Title: Arabidopsis thaliana ndhM (NAD(P)H-quinone oxidoreductase subunit M, chloroplastic) [Q2V2S7]

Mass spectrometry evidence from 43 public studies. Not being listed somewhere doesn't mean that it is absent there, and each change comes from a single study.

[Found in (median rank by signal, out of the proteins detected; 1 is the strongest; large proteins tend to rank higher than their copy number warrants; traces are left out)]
whole plant	rank 930 of 6500 (3 studies, 830 to 4300)
shoot	rank 1300 of 4400 (3 studies, 1300 to 2800)
leaf	rank 1000 of 2600 (13 studies, middle half 860 to 1400)
seedling	rank 1400 of 4300 (11 studies, middle half 1000 to 1700)
rosette	rank 1700 of 4600 (2 studies)
leaf epidermis (Arabidopsis thaliana with Fusarium graminearum)	rank 2000 of 3600 (1 study)

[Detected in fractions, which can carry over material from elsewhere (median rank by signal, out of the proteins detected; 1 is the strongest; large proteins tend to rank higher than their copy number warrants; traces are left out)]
shoot, thylakoids	rank 140 of 2600 (1 study)
thylakoid, stroma lamellae	rank 100 of 410 (1 study)
leaf, thylakoid membranes	rank 260 of 1100 (3 studies, 180 to 300)
leaf, chloroplasts	rank 350 of 1400 (1 study)
chloroplasts	rank 930 of 3700 (1 study)

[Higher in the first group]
12 h white light vs 0 h (etiolated) — whole seedlings of Arabidopsis thaliana Col-0 grown 3 days in the dark — 2× (n=3)
24 h white light vs 0 h (etiolated) — whole seedlings of Arabidopsis thaliana Col-0 grown 3 days in the dark — 7× (n=3)
48 h white light vs 0 h (etiolated) — whole seedlings of Arabidopsis thaliana Col-0 grown 3 days in the dark — 17× (n=3)
72 h white light vs 0 h (etiolated) — whole seedlings of Arabidopsis thaliana Col-0 grown 3 days in the dark — 18× (n=3)
96 h white light vs 0 h (etiolated) — whole seedlings of Arabidopsis thaliana Col-0 grown 3 days in the dark — 19× (n=3)

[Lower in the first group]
iron deficiency vs control — rosette leaves of hydroponically grown Arabidopsis thaliana Col-0 plants — 3× (n=4)
simultaneous copper and iron deficiency vs control — rosette leaves of hydroponically grown Arabidopsis thaliana Col-0 plants — 2.4× (n=4)
pNHP1 line vs wild type — leaves of 28-day-old Arabidopsis thaliana plants — 1.6× (n=3)
pNHP2 line vs wild type — leaves of 28-day-old Arabidopsis thaliana plants — 1.7× (n=3)
gun1-101 clpc1 double mutant (20 days) vs wild type (11 days) — seedlings of Arabidopsis thaliana Col-0 — 3.7× (n=3)
var1-1 mutant vs wild type, under cold stress at 12 °C — whole Arabidopsis thaliana plants — quantified only in WT cold (n=3)
proUBQ10::sfGFP-MfnG (OMY-producing) vs wild type — shoots of 14-day-old Arabidopsis thaliana seedlings grown on MS Gelzan plates — 2.2× (n=3)
nitrogen starvation vs control with nitrogen — Arabidopsis thaliana Col-0 plants — 5.2× (n=4)
carbon starvation vs control with carbon, in atg5 knockout — Arabidopsis thaliana plants — quantified only in atg5 control (n=4)
nitrogen starvation vs control with nitrogen, in atg5 knockout — Arabidopsis thaliana plants — 1.6× (n=4)
nitrogen starvation vs control with nitrogen, in atg8 nine-gene mutant — Arabidopsis thaliana plants — 4× (n=4)

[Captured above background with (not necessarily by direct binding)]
YFP-RH3 pull-down vs untransformed control, Pst DC3000 hrcC- inoculated — anti-GFP pull-downs from leaves of adult Arabidopsis thaliana plants inoculated with Pseudomonas syringae pv. tomato DC3000 hrcC- — 5.4× (n=3)
SWP73B-YFP pull-down vs YFP-only control — anti-GFP pull-downs from three-week-old Arabidopsis thaliana plants — 2.1× (n=6)